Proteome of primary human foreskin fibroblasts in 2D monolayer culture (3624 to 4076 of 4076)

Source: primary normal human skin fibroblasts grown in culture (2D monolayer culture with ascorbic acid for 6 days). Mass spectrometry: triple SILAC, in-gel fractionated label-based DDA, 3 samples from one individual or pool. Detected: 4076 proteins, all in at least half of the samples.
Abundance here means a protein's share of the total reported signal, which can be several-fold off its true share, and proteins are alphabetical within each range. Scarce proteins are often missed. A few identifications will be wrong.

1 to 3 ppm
  AAR2
  AASDHPPT
  AASS
  ABCC4
  ABHD11
  ACBD6
  ADA
  ADO
  AFAP1L2
  AFF4
  AFG2B
  AHDC1
  AK3
  AKAP11
  AMDHD2
  AMOT
  ANGPTL4
  ANKHD1-EIF4EBP3
  ANO6
  AP1M2
  AP4E1
  AP4M1
  ARF4
  ARHGAP23
  ARHGEF16
  ATP11C
  BAIAP2L1
  BCKDHB
  BCL10
  BCL9L
  BECN1
  BRAP
  BRD1
  BST2
  BUB1B
  BUD23
  C11orf54
  C8orf33
  CALHM5
  CAMK1
  CAMSAP1
  CAND2
  CAPN7
  CASP6
  CCDC137
  CCDC71L
  CCNH
  CDK12
  CDK9
  CEP97
  CGNL1
  CHAF1A
  CHMP7
  CKMT1A
  CLCC1
  CNOT9
  COL11A1
  CRLF3
  CRYBG3
  CYCS
  CYLD
  DDIT4
  DDX19B
  DDX51
  DDX52
  DEF6
  DHODH
  DHPS
  DHX35
  DLGAP5
  DMXL1
  DOCK6
  DOCK9
  DOP1B
  DPH5
  DSG2
  EBP
  EED
  EEF1A2
  EFHD1
  EFNB1
  ELOA
  ENDOD1
  ENOPH1
  EP300
  EPB41
  ERBB2
  ERCC5
  ERMP1
  F11R
  F13A1
  F3
  FAM114A2
  FAM83B
  FARS2
  FBXO2
  FTSJ1
  GALNT6
  GDAP1
  GIGYF1
  GLO1
  GOLGB1
  GPATCH11
  GPR107
  GRHL2
  GRK6/GRK5
  GTF2A1
  GTF2F1
  GTF2H3
  HAUS4
  HCFC2
  HLA-F
  HMBS
  HMGA2
  HMGN3
  IFT140
  IMP4
  INTS10
  INTS5
  INTS7
  IPO11
  IRF6
  ITPR2
  IVNS1ABP
  JUNB
  KATNB1
  KDM5C
  KHDC4
  KIF15
  KIF20A
  KIF21A
  L3MBTL3
  LAMA2
  LENG9
  LRCH1
  LRP10
  LRRK1
  LSM14B
  LUC7L
  MADD
  MAN2B1
  MAPRE3
  MAST2
  MBNL2
  MEF2D/MEF2C/MEF2A
  MGRN1/RNF157
  MIOS
  MKLN1
  MLST8
  MMTAG2
  MNAT1
  MORF4L2
  MPP1
  MRPL2
  MRPL46
  MTHFD2
  MTHFS
  MTMR3
  MYH3
  NCK2
  NCOA3
  NDC80
  NDFIP2
  NDUFB10
  NDUFB9
  NECAP1
  NFRKB
  NHP2
  NHSL1
  NME7
  NOB1
  NOC3L
  NOL7
  NOP14
  NR2F2/NR2F1
  NRDE2
  NSD3
  NSUN5
  NTHL1
  OASL
  OGFOD1
  ORC3
  PAAF1
  PAK1IP1
  PANK2
  PAXBP1
  PAXIP1
  PBX1
  PCF11
  PEF1
  PEG10
  PGM2L1
  PHC3
  PHKB
  PHKG2
  PHLPP1
  PI4KB
  PIK3CA
  PJA2
  PLD2
  PLSCR1
  PMS2
  POLA2
  POLE
  POU2F1
  PPP2R3A
  PPP3CC
  PRIM2
  PRKAR1B
  PRKG1
  PROCR
  PRTFDC1
  PSEN1
  PSMG2
  PTPRG
  PUM2
  QSER1
  QTRT2
  RAB5A
  RAB5B
  RAB8A
  RALGAPB
  RAP1B/RAP1BL
  RBM15B
  RBM7
  RBPJ
  REXO2
  RFX1
  RGN
  RICTOR
  RIOX2
  RMC1
  RNF123
  RNF126
  RP2
  RPS27L/RPS27
  RREB1
  RRP7A
  SAAL1
  SAMD1
  SARM1
  SCRN2
  SETD2
  SFRP1
  SH3BP2
  SHTN1
  SIRT2
  SLC25A10
  SLC27A1
  SLC29A1
  SLC2A10
  SLC38A1
  SLC44A1
  SLC4A7
  SMAD4
  SMAP1
  SMARCD1
  SMPD4
  SNRPC
  SNTB1
  SOAT1
  SPG7
  SPR
  SPTY2D1
  SRSF2/SRSF8
  STARD10
  STARD7
  STEEP1
  STX4
  SULF2
  SUZ12
  SYNGR2
  TAB2
  TAF2
  TAF6
  TANGO6
  TARS2
  TAX1BP1
  TBC1D13
  TDP2
  TEAD1
  TELO2
  TENT4B
  TFAP2A
  TFCP2
  TFDP1
  TGS1
  TMEM120A
  TMEM131
  TNRC6A
  TOR4A
  TP63
  TPD52
  TPX2
  TRAPPC11
  TRIM4
  TRIM5
  TSN
  TTI1
  TUBGCP4
  TUBGCP5
  TXLNG
  UBE2M
  UGGT2
  UPP1
  URB1
  URB2
  URI1
  USP11
  USP36
  UTP25
  UTP3
  UTP6
  VPS41
  WBP4
  WDFY3
  WDR41
  WDR45
  WDR47
  WDR59
  WDR74
  WIPF1
  XPNPEP3
  XPO6
  XRCC4
  YARS2
  ZC3H13
  ZFAND2B
  ZFHX4
  ZMYND8
  ZNF346
  ZNF384
  ZNF629
  ZNF687
  ZWILCH

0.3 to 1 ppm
  ABL2
  ADAM15
  ALDH1A3
  ALG3
  ANXA8L1
  ARHGAP31
  ATP13A3
  BRI3BP
  BRIX1
  BUD31
  C3
  C4B/C4A
  C5orf22
  CA2
  CBX8
  CCDC59
  CDK17/CDK18
  CDKN1A
  CDYL
  CEP192
  CEP350
  CHEK1
  CHEK2
  CKAP2
  COA7
  DDX28
  DERPC
  ERAL1
  FAM76A
  FAM98C
  FASTKD5
  FMNL1
  GPATCH4
  GSTCD
  GTF2E2
  GTF2H2/GTF2H2C
  HELLS
  HERC5
  INTS12
  INTS4
  ISOC1
  KDM4A
  KIAA0586
  KIDINS220
  KNL1
  KRT3
  LPIN3
  LRCH4
  LRRC42
  LRRC8A
  LUC7L3
  MBD3
  MCAT
  MIER1
  MTA3
  MYO9A
  NAXE
  NBEAL2
  NCAPD3
  NCOA4
  NEDD4L
  NLGN1/NLGN4Y/NLGN4X
  NOA1
  NOC4L
  NOTCH1
  NSD1
  NT5DC3
  PARVB
  PCSK9
  PDCD2
  PDCL
  PHKA1
  PIGO
  PIK3CB
  PLEKHA1
  PLEKHA2
  PLEKHG3
  POSTN
  PRKD3
  PTCD1
  RABGAP1L
  RALGAPA1
  RAPGEF6
  RC3H1
  RNASET2
  RPP30
  RPS28
  SFXN4
  SIL1
  SLC25A4
  SLC4A2
  SLC5A6
  SMAP2
  SMYD5
  SP110
  SSU72
  STX6
  SUGP1
  TAF8
  THADA
  TIMELESS
  TLE3
  TMEM33
  TOP3A
  TRAF6
  VPS33B
  VRK2
  WRN
  ZCCHC8
  ZNF330
  ZNF618

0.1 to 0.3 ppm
  ATRX
  CMPK2
  IFI44
  KMT2C
  PLEK2
  SPAG1
  TENT2